Title: Mus musculus Prodh2 (Hydroxyproline dehydrogenase)

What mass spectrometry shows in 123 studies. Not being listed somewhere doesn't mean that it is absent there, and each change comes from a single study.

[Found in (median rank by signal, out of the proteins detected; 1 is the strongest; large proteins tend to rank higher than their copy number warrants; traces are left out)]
- hepatocytes — rank 640 of 6600 (3 studies, 620 to 1100)
- liver — rank 910 of 4800 (91 studies, middle half 710 to 1200)
- kidney — rank 1500 of 5200 (22 studies, middle half 970 to 1900)
- glomerulus — rank 1800 of 4200 (3 studies, 1800 to 3100)
- primary hepatocytes — rank 2000 of 4900 (2 studies, 1200 to 2900)
- kidney tubules — rank 2300 of 6100 (2 studies, 1700 to 2900)
- subcutaneous adipose tissue — rank 4400 of 8700 (1 study)

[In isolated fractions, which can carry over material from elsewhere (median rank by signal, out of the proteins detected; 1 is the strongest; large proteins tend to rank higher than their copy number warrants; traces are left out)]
- liver, extracellular matrix — rank 300 of 2800 (1 study)
- liver, mitochondria — rank 410 of 2000 (5 studies, 240 to 500)
- kidney, extracted fraction — rank 500 of 2300 (1 study)
- kidney, mitochondria — rank 420 of 1600 (1 study)
- liver, cytoplasm — rank 920 of 6600 (1 study)
- liver, membranes — rank 670 of 2400 (1 study)
- primary hepatocytes, insoluble fraction — rank 640 of 2200 (1 study)
- liver, nuclear extract — rank 1600 of 6500 (1 study)

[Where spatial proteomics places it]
- mitochondrion — liver

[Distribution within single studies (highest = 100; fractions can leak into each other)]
- liver mitochondria 100, kidney mitochondria 5, heart mitochondria 1, brown adipose tissue mitochondria 1
- liver 100, kidney 29, brain 19
- kidney 100
- liver 100, kidney 24, brain 14

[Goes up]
- kidney of C57BL/6J mice; 4 weeks vs 1 week of age: 2.4-fold (n=10)
- cytoplasmic fraction of livers from 3-month-old C57BL/6 mice; p62 T352A knock-in vs p62 wild type, both with hepatocyte Atg7 knockout: 2.2-fold
- primary hepatocytes isolated from liver of adult male C57BL/6NTac mice and 2D-cultured vs liver of adult male C57BL/6NTac mice; 24 h 2D culture of primary hepatocytes vs whole liver: 1.8-fold (n=8)

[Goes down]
- kidney of mice with hepatocyte-specific Uox deletion and control mice; liver-specific Uox knockout vs control: 2.6-fold (n=6)
- mitochondria isolated from liver of adult C3H/HeJ mice; DEN-induced tumor vs nontumor tissue of DEN-treated mice: 1.6-fold (n=9)
- livers of 5-week-old HyD-LIR flox/flox mice; hepatocyte-specific HyD-LIR-Venus expression (Alb-Cre) vs HyD-LIR flox/flox control without Cre: 2.8-fold
- liver of C57BL/6N-background mice; Apc/Smad4 intestinal cancer cachexia vs wild-type littermates, males: 1.3-fold (n=2)
- liver of BALB/c nude mice; SEKI melanoma xenograft cachexia vs tumour-free controls, females: 1.4-fold (n=2)
- liver of male C57BL/6 mice; CCl4 vs olive oil control: 1.3-fold (n=3)
- liver of mice; HPRT1 DsiRNA lipid nanoparticles vs no lipid nanoparticles, wild type: 1.6-fold (n=3)
- liver of adult male C57BL/6J mice; high-fat diet alternating with ketogenic diet vs high-fat diet alone: 1.5-fold (n=2)
- liver of C57BL/6J mice; 4 weeks vs 1 week of age: 2-fold (n=10)
- livers of adult female mice after 24 h fasting; hepatocyte Tsc1 knockout vs wild type: 1.5-fold (n=4)
- livers of adult female mice after 24 h fasting; hepatocyte Tsc1 knockout with RagA GTP vs wild type: 2-fold (n=4)
- liver of mice; advanced NASH (fibrotic) vs normal: 2.1-fold (n=8)
- liver of aged male C57BL/6J mice; polypharmacy vs untreated control: 1.7-fold (n=8)
- cytoplasmic fraction of livers from 3-month-old C57BL/6 mice; hepatocyte-specific Atg7 knockout vs control: 2.9-fold
- cytoplasmic fraction of livers from 3-month-old C57BL/6 mice; hepatocyte Atg7 knockout with p62 S351A vs control: 2.2-fold
- liver of adult male mice; fast food-mimicking diet vs low-fat diet, both at 22 °C for 24 weeks: 1.5-fold (n=6)

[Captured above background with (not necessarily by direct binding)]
- anti-FLAG pull-downs from hearts of adult mice; FLAG-MTFP1 pull-down vs wild type control pull-down: quantified only in FLAG-MTFP1 (n=4)

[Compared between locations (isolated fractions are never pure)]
- Mus musculus mitochondria; kidney vs liver: 14-fold lower (n=5)
- Mus musculus; kidney vs brain: 1.5-fold higher (n=2)
- Mus musculus; kidney vs brain: 1.7-fold higher (n=2)
- Mus musculus nuclear extract; kidney vs liver, ZT4: 7.9-fold lower (n=3)
- Mus musculus nuclear extract; kidney vs liver, ZT7: 5.1-fold lower (n=3)
- Mus musculus mitochondria; liver vs heart: 120-fold higher (n=5)
- hepatocytes sorted by CD73 and E-cadherin from mouse liver; lobule layer 8 vs lobule layer 1: 1.5-fold higher (n=5)
- Mus musculus; liver vs brain: 5.3-fold higher (n=2)
- Mus musculus; liver vs brain: 7-fold higher (n=2)
- Mus musculus; lung vs kidney: quantified only in kidney (n=3)
- Mus musculus nuclear extract; lung vs liver, ZT10: quantified only in Liver ZT10 (n=3)

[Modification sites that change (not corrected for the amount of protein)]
- S72 phosphorylation (Q8VCZ9): cortex of 4-6 week-old mice; TrkC D240A;D242A knock-in vs wild type: 2-fold higher (n=4)